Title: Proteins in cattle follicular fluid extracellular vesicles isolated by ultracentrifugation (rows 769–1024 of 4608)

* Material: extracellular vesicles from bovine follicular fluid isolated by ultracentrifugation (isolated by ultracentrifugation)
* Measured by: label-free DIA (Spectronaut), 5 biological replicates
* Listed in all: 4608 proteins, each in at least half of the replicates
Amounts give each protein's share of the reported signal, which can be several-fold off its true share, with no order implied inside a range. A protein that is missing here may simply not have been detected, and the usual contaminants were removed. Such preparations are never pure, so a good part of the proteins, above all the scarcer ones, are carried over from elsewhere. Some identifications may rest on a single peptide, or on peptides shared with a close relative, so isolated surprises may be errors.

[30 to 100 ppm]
* A0A4W2EKY1 Histone H2B
* A0A4W2FCR8 IF rod domain-containing protein
* A0A4W2FSG7 Ig-like domain-containing protein
* A0A4W2GJB2 RRM domain-containing protein
* A0A4W2GL12 MAGE domain-containing protein
* A0A4W2I7F4 VWFA domain-containing protein
* ACP1 Low molecular weight phosphotyrosine protein phosphatase
* ACTL6A Actin like 6A
* ACTN4 Actinin alpha 4
* ACTR2 Actin related protein 2
* ADAM10 ADAM metallopeptidase domain 10
* ADK Adenosine kinase
* ALDH3A2 Aldehyde dehydrogenase
* ANK3 Ankyrin 3
* ANP32B Acidic leucine-rich nuclear phosphoprotein 32 family member
* ANXA11 Annexin
* ARF5 ADP-ribosylation factor
* ARFGEF1 ADP ribosylation factor guanine nucleotide exchange factor 1
* ARL6IP1 ADP ribosylation factor like GTPase 6 interacting protein 1
* ARL8A ADP ribosylation factor like GTPase 8A
* ARPC2 Arp2/3 complex 34 kDa subunit
* BAG6 Large proline-rich protein BAG6
* BZW1 Basic leucine zipper and W2 domains 1
* C18H19orf48 Chromosome 18 C19orf48 homolog
* C1QB Complement C1q B chain
* CA14 Carbonic anhydrase 14
* CANX Calnexin
* CAP1 Adenylyl cyclase-associated protein
* CARHSP1 Calcium regulated heat stable protein 1
* CASC4 Cancer susceptibility 4
* CD58 CD58 molecule
* CHD4 DNA helicase
* CHIA chitinase
* CHMP4B Charged multivesicular body protein 4B
* CKAP4 Cytoskeleton associated protein 4
* CKAP5 Cytoskeleton associated protein 5
* CLINT1 Clathrin interactor 1
* CMBL Carboxymethylenebutenolidase homolog
* CMTM3 CKLF like MARVEL transmembrane domain containing 3
* CNDP2 Carnosine dipeptidase 2
* CNRIP1 CB1 cannabinoid receptor-interacting protein 1
* COL18A1 Collagen type XVIII alpha 1 chain
* COPS2 COP9 signalosome subunit 2
* COPS4 COP9 signalosome subunit 4
* COPZ1 Coatomer subunit zeta
* CPN1 Carboxypeptidase N subunit 1
* CPSF6 Cleavage and polyadenylation specificity factor subunit 6
* CRP Pentraxin family member
* CSNK2B Casein kinase II subunit beta
* CSPG4 Chondroitin sulfate proteoglycan 4
* CSTF3 Cleavage stimulation factor subunit 3
* CTSB Cathepsin B
* DAD1 Dolichyl-diphosphooligosaccharide--protein glycosyltransferase subunit DAD1
* DCTN1 Dynactin subunit 1
* DCTN3 Dynactin subunit 3
* DCXR L-xylulose reductase-like
* DDOST Dolichyl-diphosphooligosaccharide--protein glycosyltransferase 48 kDa subunit
* DDX39B RNA helicase
* DECR1 2,4-dienoyl-CoA reductase 1
* DEK DEK proto-oncogene
* DHFR Dihydrofolate reductase
* DNAJA1 DnaJ heat shock protein family (Hsp40) member A1
* DNAJA2 DnaJ heat shock protein family (Hsp40) member A2
* DNAJB6 DnaJ heat shock protein family (Hsp40) member B6
* DNM1L Dynamin 1 like
* DOCK5 Dedicator of cytokinesis 5
* DPYS Dihydropyrimidinase
* DSTN Destrin, actin depolymerizing factor
* ECPAS Ecm29 proteasome adaptor and scaffold
* EIF1AX Eukaryotic translation initiation factor 4C
* EIF2AK2 Eukaryotic translation initiation factor 2 alpha kinase 2
* EIF3D Eukaryotic translation initiation factor 3 subunit D
* EIF3E Eukaryotic translation initiation factor 3 subunit E
* EIF3H Eukaryotic translation initiation factor 3 subunit H
* EIF4E Eukaryotic translation initiation factor 4E
* ELP3 Elongator complex protein 3
* EPM2AIP1 EPM2A interacting protein 1
* ERGIC1 Endoplasmic reticulum-Golgi intermediate compartment protein
* EXT1 Exostosin glycosyltransferase 1
* F11 Coagulation factor XI
* F5 Coagulation factor V
* FAM98B Family with sequence similarity 98 member B
* FCGBP Fc fragment of IgG binding protein
* FN3KRP protein-ribulosamine 3-kinase
* FNTA Farnesyltransferase, CAAX box, alpha
* G3BP1 G3BP stress granule assembly factor 1
* G6PD Glucose-6-phosphate 1-dehydrogenase
* GALNT2 Polypeptide N-acetylgalactosaminyltransferase
* GART Trifunctional purine biosynthetic protein adenosine-3
* GCLM GCS light chain
* GEMIN7 Gem nuclear organelle associated protein 7
* GNAI2 G protein subunit alpha i2
* GPC6 Glypican 6
* GRWD1 Glutamate rich WD repeat containing 1
* GSPT1 G1 to S phase transition 1
* GTF2I General transcription factor IIi
* HEXB Beta-hexosaminidase
* HMMR Methionine adenosyltransferase 2B
* HNRNPA3 Heterogeneous nuclear ribonucleoprotein A3
* HNRNPAB Heterogeneous nuclear ribonucleoprotein A/B
* HNRNPL Heterogeneous nuclear ribonucleoprotein L
* HNRNPUL1 Heterogeneous nuclear ribonucleoprotein U like 1
* HORMAD1 Cathepsin S
* HYOU1 Hypoxia up-regulated 1
* ILF2 Interleukin enhancer binding factor 2
* INTS2 Integrator complex subunit 2
* IPO5 Importin 5
* IQGAP2 IQ motif containing GTPase activating protein 2
* ISYNA1 Inositol-3-phosphate synthase 1
* ITGA2 Integrin subunit alpha 2
* KHDRBS1 KH RNA binding domain containing, signal transduction associated 1
* KHSRP KH-type splicing regulatory protein
* KIF1B Kinesin family member 1B
* LANCL1 LanC like 1
* LARP1 La ribonucleoprotein 1, translational regulator
* LCP1 Lymphocyte cytosolic protein 1
* LDLR Low density lipoprotein receptor
* LMAN1 Lectin, mannose binding 1
* LOC113875586 Serine/threonine-protein phosphatase 2A 65 kDa regulatory subunit A alpha isoform-like
* LOC113886404 Glutathione S-transferase
* LOC113894312 Multifunctional protein ADE2
* LOC113895341 Core histone macro-H2A
* LOC113906941 Complement factor H-related protein 2-like
* LRRC47 Leucine rich repeat containing 47
* LSM12 LSM12 homolog
* LSM7 LSM7 homolog, U6 small nuclear RNA and mRNA degradation associated
* MAN1B1 alpha-1,2-Mannosidase
* MAN2B1 Alpha-mannosidase
* MAP1S Microtubule associated protein 1S
* MAP3K5 mitogen-activated protein kinase kinase kinase
* MAP4 Microtubule-associated protein
* MAPK1 Mitogen-activated protein kinase
* MARCKSL1 MARCKS like 1
* MCM4 DNA replication licensing factor MCM4
* MCM5 DNA replication licensing factor MCM5
* MCM6 DNA replication licensing factor MCM6
* MCM7 DNA replication licensing factor MCM7
* MCTS1 Malignant T-cell-amplified sequence
* MDH1 Malate dehydrogenase
* MFAP2 Microfibril associated protein 2
* MIF Macrophage migration inhibitory factor
* MMP2 Matrix metallopeptidase 2
* MRC2 Mannose receptor C type 2
* MSN Moesin
* MXRA8 Matrix remodeling-associated protein 8
* MYO6 Unconventional myosin-VI
* NAPA NSF attachment protein alpha
* NCKAP1 NCK associated protein 1
* NMT1 Glycylpeptide N-tetradecanoyltransferase
* NOP58 NOP58 ribonucleoprotein
* NSF Vesicle-fusing ATPase
* NUB1 Negative regulator of ubiquitin like proteins 1
* NUCB1 Nucleobindin 1
* OGN Osteoglycin
* OLA1 Obg like ATPase 1
* OLFML3 Olfactomedin like 3
* OSGEP N(6)-L-threonylcarbamoyladenine synthase
* OTUB1 Ubiquitin thioesterase
* P4HB Protein disulfide-isomerase
* PALM2AKAP2 A-kinase anchoring protein 2
* PAM Peptidylglycine alpha-amidating monooxygenase
* PBDC1 Polysaccharide biosynthesis domain containing 1
* PDCD6 Programmed cell death 6
* PDGFC Platelet derived growth factor C
* PDIA4 Protein disulfide-isomerase A4
* PEBP1 Phosphatidylethanolamine binding protein 1
* PELP1 Proline, glutamate and leucine rich protein 1
* PFAS phosphoribosylformylglycinamidine synthase
* PFDN2 Prefoldin subunit 2
* PFN1 Profilin
* PGAP4 Fructose-bisphosphate aldolase
* PGRMC2 Progesterone receptor membrane component 2
* POLR2E DNA-directed RNA polymerase II subunit E
* PPP1R7 Protein phosphatase 1 regulatory subunit 7
* PRDX5 Peroxiredoxin-5
* PROC Protein C, inactivator of coagulation factors Va and VIIIa
* PRPF8 Pre-mRNA processing factor 8
* PRSS23 Serine protease 23
* PRSS35 Serine protease 35
* PSMD4 26S proteasome non-ATPase regulatory subunit 4
* RAB14 Ras-related protein Rab-14
* RAB18 Ras-related protein Rab-18
* RAB5A RAB5A, member RAS oncogene family
* RAB6A RAB6A, member RAS oncogene family
* RALY RALY heterogeneous nuclear ribonucleoprotein
* RCN1 Reticulocalbin 1
* RENBP N-acylglucosamine 2-epimerase
* REPS1 RALBP1 associated Eps domain containing 1
* RNF113A Ring finger protein 113A
* RNH1 Ribonuclease inhibitor
* RPL10A Ribosomal protein
* RPL37A Ribosomal protein L37a
* RTRAF RNA transcription, translation and transport factor protein
* SAFB Scaffold attachment factor B
* SAMHD1 Deoxynucleoside triphosphate triphosphohydrolase SAMHD1
* SAR1B Secretion associated Ras related GTPase 1B
* SCUBE2 Signal peptide, CUB domain and EGF like domain containing 2
* SEC61B Protein transport protein Sec61 subunit beta
* SEPTIN2 Septin
* SERBP1 SERPINE1 mRNA binding protein 1
* SET SET nuclear proto-oncogene
* SF3B2 Splicing factor 3b subunit 2
* SGTA Small glutamine rich tetratricopeptide repeat containing alpha
* SKIV2L Helicase SKI2W
* SKP1 S-phase kinase-associated protein 1
* SLC22A3 Solute carrier family 22 member 3
* SLC35B2 Solute carrier family 35 member B2
* SMAD2 Mothers against decapentaplegic homolog
* SMC1A Structural maintenance of chromosomes protein
* SNRNP200 U5 small nuclear ribonucleoprotein 200 kDa helicase
* SNTB2 Syntrophin beta 2
* SOD1 Superoxide dismutase
* SQSTM1 Sequestosome 1
* SRM Spermidine synthase
* SRP68 Signal recognition particle subunit SRP68
* SRRT Arsenite-resistance protein 2
* SRSF9 Serine and arginine rich splicing factor 9
* STAT1 Signal transducer and activator of transcription
* STAU1 Staufen double-stranded RNA binding protein 1
* STX6 Syntaxin 6
* STX7 Syntaxin 7
* SUB1 Activated RNA polymerase II transcriptional coactivator p15
* SYNGR1 Synaptogyrin 1
* TARDBP TAR DNA-binding protein 43
* TBC1D4 TBC1 domain family member 4
* TM9SF2 Transmembrane 9 superfamily member
* TM9SF4 Transmembrane 9 superfamily member
* TMED7 TIR domain-containing adapter molecule 2
* TMEM120A Transmembrane protein 120A
* TRAPPC3 Trafficking protein particle complex 3
* TRIM25 Tripartite motif containing 25
* TSPAN6 Tetraspanin
* TUBA1C Tubulin alpha chain
* TUBB3 Tubulin beta chain
* TUBGCP2 Gamma-tubulin complex component
* TUBGCP3 Gamma-tubulin complex component
* TXN Thioredoxin
* TXNL1 Thioredoxin like 1
* U2AF2 Splicing factor U2AF subunit
* UBE2M Ubiquitin conjugating enzyme E2 M
* UBXN1 UBX domain protein 1
* USP5 Ubiquitin carboxyl-terminal hydrolase
* USP7 Ubiquitin carboxyl-terminal hydrolase 7
* VAMP7 Vesicle associated membrane protein 7
* VPS26A VPS26, retromer complex component A
* WASHC4 WASH complex subunit 4
* WDFY1 WD repeat and FYVE domain containing 1
* WDR1 WD repeat domain 1
* WDR61 WD repeat domain 61
* WDR91 WD repeat-containing protein 91
* XPO1 Exportin 1
* XPO7 Exportin 7
* YES1 Tyrosine-protein kinase
* YWHAH Tyrosine 3-monooxygenase/tryptophan 5-monooxygenase activation protein eta
* ZBTB1 Zinc finger and BTB domain containing 1
* ZC3HAV1 Zinc finger CCCH-type containing, antiviral 1